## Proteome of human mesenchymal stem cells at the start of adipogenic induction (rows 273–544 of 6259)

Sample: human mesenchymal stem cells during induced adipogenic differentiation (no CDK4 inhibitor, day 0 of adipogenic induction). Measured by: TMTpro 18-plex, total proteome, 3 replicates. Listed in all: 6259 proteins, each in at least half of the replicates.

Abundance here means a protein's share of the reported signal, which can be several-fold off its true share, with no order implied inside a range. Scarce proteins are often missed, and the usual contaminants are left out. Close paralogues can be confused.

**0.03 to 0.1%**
Gene,Description
ABCF1,ATP-binding cassette sub-family F member 1
ABCF2,ATP-binding cassette sub-family F member 2
ACO1,Cytoplasmic aconitate hydratase
ACTR2,Actin-related protein 2
ACTR3,Actin-related protein 3
ADAR,Double-stranded RNA-specific adenosine deaminase
AEBP1,Adipocyte enhancer-binding protein 1
AHCY,Adenosylhomocysteinase
ALDH18A1,Delta-1-pyrroline-5-carboxylate synthase
ALDH9A1,4-trimethylaminobutyraldehyde dehydrogenase
ANXA4,Annexin A4
AP2B1,AP-2 complex subunit beta
ARHGAP1,Rho GTPase-activating protein 1
ARHGAP18,Rho GTPase-activating protein 18
ARHGDIA,Rho GDP-dissociation inhibitor 1
ARHGEF1,Rho guanine nucleotide exchange factor 1
ARPC1B,Actin-related protein 2/3 complex subunit 1B
ARPC4,Actin-related protein 2/3 complex subunit 4
ARPC5,Actin-related protein 2/3 complex subunit 5
ASNS,Asparagine synthetase [glutamine-hydrolyzing]
ATP1A1,Sodium/potassium-transporting ATPase subunit alpha-1
ATXN2L,Ataxin-2-like protein
CANX,Calnexin
CAP1,Adenylyl cyclase-associated protein 1
CAPRIN1,Caprin-1
CAVIN1,Caveolae-associated protein 1
CBR1,Carbonyl reductase [NADPH] 1
CCDC9,Coiled-coil domain-containing protein 9
CCT4,T-complex protein 1 subunit delta
CD44,CD44 antigen
CDC42BPB,Serine/threonine-protein kinase MRCK beta
CDV3,Protein CDV3 homolog
CHD4,Chromodomain-helicase-DNA-binding protein 4
CLIP1,CAP-Gly domain-containing linker protein 1
CNOT1,CCR4-NOT transcription complex subunit 1
COL1A2,Collagen alpha-2(I) chain
COL3A1,Collagen alpha-1(III) chain
COL5A1,Collagen alpha-1(V) chain
COLGALT1,Procollagen galactosyltransferase 1
CORO1C,Coronin-1C
COTL1,Coactosin-like protein
CPSF1,Cleavage and polyadenylation specificity factor subunit 1
CRYBG1,Beta/gamma crystallin domain-containing protein 1
CSE1L,Exportin-2
CTSB,Cathepsin B
CUL3,Cullin-3
CYFIP1,Cytoplasmic FMR1-interacting protein 1
DARS1,"Aspartate--tRNA ligase, cytoplasmic"
DCTN2,Dynactin subunit 2
DDB1,DNA damage-binding protein 1
DDX17,Probable ATP-dependent RNA helicase DDX17
DDX24,ATP-dependent RNA helicase DDX24
DDX39B,Spliceosome RNA helicase DDX39B
DDX46,Probable ATP-dependent RNA helicase DDX46
DHX15,ATP-dependent RNA helicase DHX15
DLD,"Dihydrolipoyl dehydrogenase, mitochondrial"
DNAJB4,DnaJ homolog subfamily B member 4
DNAJC13,DnaJ homolog subfamily C member 13
DNAJC3,DnaJ homolog subfamily C member 3
DNAJC8,DnaJ homolog subfamily C member 8
DNM1L,Dynamin-1-like protein
DSP,Desmoplakin
DYNC1LI1,Cytoplasmic dynein 1 light intermediate chain 1
EEF1D,Elongation factor 1-delta
EEF1G,Elongation factor 1-gamma
EFTUD2,116 kDa U5 small nuclear ribonucleoprotein component
EIF3D,Eukaryotic translation initiation factor 3 subunit D
EIF3G,Eukaryotic translation initiation factor 3 subunit G
EIF3H,Eukaryotic translation initiation factor 3 subunit H
EIF3J,Eukaryotic translation initiation factor 3 subunit J
EIF3L,Eukaryotic translation initiation factor 3 subunit L
EIF4A3,Eukaryotic initiation factor 4A-III
EIF4G3,Eukaryotic translation initiation factor 4 gamma 3
EMILIN1,EMILIN-1
EPB41L2,Band 4.1-like protein 2
ERC1,ELKS/Rab6-interacting/CAST family member 1
EZR,Ezrin
FAM120A,Constitutive coactivator of PPAR-gamma-like protein 1
FARSB,Phenylalanine--tRNA ligase beta subunit
FBL,rRNA 2'-O-methyltransferase fibrillarin
FBN2,Fibrillin-2
FERMT2,Fermitin family homolog 2
FH,"Fumarate hydratase, mitochondrial"
FHL2,Four and a half LIM domains protein 2
FKBP5,Peptidyl-prolyl cis-trans isomerase FKBP5
FKBP9,Peptidyl-prolyl cis-trans isomerase FKBP9
FOCAD,Focadhesin
FUBP1,Far upstream element-binding protein 1
G3BP1,Ras GTPase-activating protein-binding protein 1
G6PD,Glucose-6-phosphate 1-dehydrogenase
GART,Trifunctional purine biosynthetic protein adenosine-3
GBP1,Guanylate-binding protein 1
GDI2,Rab GDP dissociation inhibitor beta
GFPT2,Glutamine--fructose-6-phosphate aminotransferase [isomerizing] 2
GLG1,Golgi apparatus protein 1
GOLIM4,Golgi integral membrane protein 4
GSTO1,Glutathione S-transferase omega-1
GTPBP4,GTP-binding protein 4
H4C1,Histone H4
HADHA,"Trifunctional enzyme subunit alpha, mitochondrial"
HADHB,"Trifunctional enzyme subunit beta, mitochondrial"
HARS1,"Histidine--tRNA ligase, cytoplasmic"
HECTD1,E3 ubiquitin-protein ligase HECTD1
HMGA1,High mobility group protein HMG-I/HMG-Y
HMGN2,Non-histone chromosomal protein HMG-17
HNRNPA1,Heterogeneous nuclear ribonucleoprotein A1
HNRNPA3,Heterogeneous nuclear ribonucleoprotein A3
HNRNPR,Heterogeneous nuclear ribonucleoprotein R
HSD17B4,Peroxisomal multifunctional enzyme type 2
IKBIP,Inhibitor of nuclear factor kappa-B kinase-interacting protein
ILF3,Interleukin enhancer-binding factor 3
IMMT,MICOS complex subunit MIC60
INF2,Inverted formin-2
IPO5,Importin-5
IPO7,Importin-7
ITGAV,Integrin alpha-V
KARS1,Lysine--tRNA ligase
KHSRP,Far upstream element-binding protein 2
LAMA2,Laminin subunit alpha-2
LARP1,La-related protein 1
LDHB,L-lactate dehydrogenase B chain
LMNB2,Lamin-B2
LOXL2,Lysyl oxidase homolog 2
LRPAP1,Alpha-2-macroglobulin receptor-associated protein
MAP7D1,MAP7 domain-containing protein 1
MAT2A,S-adenosylmethionine synthase isoform type-2
MATR3,Matrin-3
MIA3,Transport and Golgi organization protein 1 homolog
MME,Neprilysin
MRC2,C-type mannose receptor 2
MTDH,Protein LYRIC
MTREX,Exosome RNA helicase MTR4
MYBBP1A,Myb-binding protein 1A
MYO1B,Unconventional myosin-Ib
MYO5A,Unconventional myosin-Va
NARS1,"Asparagine--tRNA ligase, cytoplasmic"
NASP,Nuclear autoantigenic sperm protein
NCAPH,Condensin complex subunit 2
NIBAN1,Protein Niban 1
NIBAN2,Protein Niban 2
NOMO2,BOS complex subunit NOMO2
NONO,Non-POU domain-containing octamer-binding protein
NOP2,28S rRNA (cytosine(4447)-C(5))-methyltransferase
NSF,Vesicle-fusing ATPase
NT5E,5'-nucleotidase
NUCB2,Nucleobindin-2
NUDC,Nuclear migration protein nudC
NUP153,Nuclear pore complex protein Nup153
NUP93,Nuclear pore complex protein Nup93
OGDH,2-oxoglutarate dehydrogenase complex component E1
OPA1,"Dynamin-like GTPase OPA1, mitochondrial"
OPTN,Optineurin
P4HA1,Prolyl 4-hydroxylase subunit alpha-1
PALLD,Palladin
PAPSS1,Bifunctional 3'-phosphoadenosine 5'-phosphosulfate synthase 1
PAPSS2,Bifunctional 3'-phosphoadenosine 5'-phosphosulfate synthase 2
PARP14,Protein mono-ADP-ribosyltransferase PARP14
PARP4,Protein mono-ADP-ribosyltransferase PARP4
PCK2,"Phosphoenolpyruvate carboxykinase [GTP], mitochondrial"
PDLIM4,PDZ and LIM domain protein 4
PFKP,"ATP-dependent 6-phosphofructokinase, platelet type"
PGK1,Phosphoglycerate kinase 1
PHB1,Prohibitin 1
PHB2,Prohibitin-2
PHC2,Polyhomeotic-like protein 2
PLIN3,Perilipin-3
PLOD2,"Procollagen-lysine,2-oxoglutarate 5-dioxygenase 2"
PLOD3,Multifunctional procollagen lysine hydroxylase and glycosyltransferase LH3
PNN,Pinin
PPA1,Inorganic pyrophosphatase
PPIA,Peptidyl-prolyl cis-trans isomerase A
PPP1R12A,Protein phosphatase 1 regulatory subunit 12A
PPP2R1A,Serine/threonine-protein phosphatase 2A 65 kDa regulatory subunit A alpha isoform
PREP,Prolyl endopeptidase
PRMT5,Protein arginine N-methyltransferase 5
PRP4K,Serine/threonine-protein kinase PRP4 homolog
PSAT1,Phosphoserine aminotransferase
PSIP1,PC4 and SFRS1-interacting protein
PSMB7,Proteasome subunit beta type-7
PSMC1,26S proteasome regulatory subunit 4
PSMC3,26S proteasome regulatory subunit 6A
PSMC5,26S proteasome regulatory subunit 8
PSMD11,26S proteasome non-ATPase regulatory subunit 11
PSMD12,26S proteasome non-ATPase regulatory subunit 12
PSMD13,26S proteasome non-ATPase regulatory subunit 13
PSMD3,26S proteasome non-ATPase regulatory subunit 3
PSMD6,26S proteasome non-ATPase regulatory subunit 6
PSME1,Proteasome activator complex subunit 1
PXDN,Peroxidasin homolog
QARS1,Glutamine--tRNA ligase
RAB3GAP2,Rab3 GTPase-activating protein non-catalytic subunit
RACK1,Small ribosomal subunit protein RACK1
RAD50,DNA repair protein RAD50
RANBP2,E3 SUMO-protein ligase RanBP2
RAPH1,Ras-associated and pleckstrin homology domains-containing protein 1
RBM39,RNA-binding protein 39
RNH1,Ribonuclease inhibitor
ROCK1,Rho-associated protein kinase 1
RPL18A,Large ribosomal subunit protein eL20
RPL27,Large ribosomal subunit protein eL27
RPL28,Large ribosomal subunit protein eL28
RPL35A,Large ribosomal subunit protein eL33
RPL36,Large ribosomal subunit protein eL36
RPL5,Large ribosomal subunit protein uL18
RPS14,Small ribosomal subunit protein uS11
RPS3A,Small ribosomal subunit protein eS1
RPS7,Small ribosomal subunit protein eS7
RPSA,Small ribosomal subunit protein uS2
RSL1D1,Ribosomal L1 domain-containing protein 1
RTCB,RNA-splicing ligase RtcB homolog
RUFY1,RUN and FYVE domain-containing protein 1
S100A13,Protein S100-A13
S100A6,Protein S100-A6
SACS,Sacsin
SARS1,"Serine--tRNA ligase, cytoplasmic"
SCUBE3,"Signal peptide, CUB and EGF-like domain-containing protein 3"
SEC16A,Protein transport protein Sec16A
SEC22B,Vesicle-trafficking protein SEC22b
SEC24D,Protein transport protein Sec24D
SEMA7A,Semaphorin-7A
SEPTIN9,Septin-9
SF3B2,Splicing factor 3B subunit 2
SF3B3,Splicing factor 3B subunit 3
SH3KBP1,SH3 domain-containing kinase-binding protein 1
SHMT2,"Serine hydroxymethyltransferase, mitochondrial"
SKP1,S-phase kinase-associated protein 1
SLTM,SAFB-like transcription modulator
SMARCC2,SWI/SNF complex subunit SMARCC2
SMC1A,Structural maintenance of chromosomes protein 1A
SMC2,Structural maintenance of chromosomes protein 2
SMC3,Structural maintenance of chromosomes protein 3
SOD1,Superoxide dismutase [Cu-Zn]
SPAG9,C-Jun-amino-terminal kinase-interacting protein 4
SPARC,SPARC
SPATS2L,SPATS2-like protein
SPECC1L,Cytospin-A
SRP54,Signal recognition particle subunit SRP54
SRP68,Signal recognition particle subunit SRP68
SRP72,Signal recognition particle subunit SRP72
SRSF1,Serine/arginine-rich splicing factor 1
SSB,Lupus La protein
ST13,Hsc70-interacting protein
STOML2,"Stomatin-like protein 2, mitochondrial"
SYMPK,Symplekin
TARS1,"Threonine--tRNA ligase 1, cytoplasmic"
TCOF1,Treacle protein
THBS1,Thrombospondin-1
TLN2,Talin-2
TMED10,Transmembrane emp24 domain-containing protein 10
TNS1,Tensin-1
TOMM70,Mitochondrial import receptor subunit TOM70
TOP1,DNA topoisomerase 1
TP53BP1,TP53-binding protein 1
TPM1,Tropomyosin alpha-1 chain
TPT1,Translationally-controlled tumor protein
TRAP1,"Heat shock protein 75 kDa, mitochondrial"
TRIO,Triple functional domain protein
TRIOBP,TRIO and F-actin-binding protein
TUFM,"Elongation factor Tu, mitochondrial"
TXLNA,Alpha-taxilin
TXNDC5,Thioredoxin domain-containing protein 5
UAP1,UDP-N-acetylhexosamine pyrophosphorylase
UGDH,UDP-glucose 6-dehydrogenase
USP14,Ubiquitin carboxyl-terminal hydrolase 14
USP9X,Ubiquitin carboxyl-terminal hydrolase 9X
VAPA,Vesicle-associated membrane protein-associated protein A
VBP1,Prefoldin subunit 3
VPS13C,Intermembrane lipid transfer protein VPS13C
VPS35,Vacuolar protein sorting-associated protein 35
WARS1,"Tryptophan--tRNA ligase, cytoplasmic"
YBX3,Y-box-binding protein 3
ZYX,Zyxin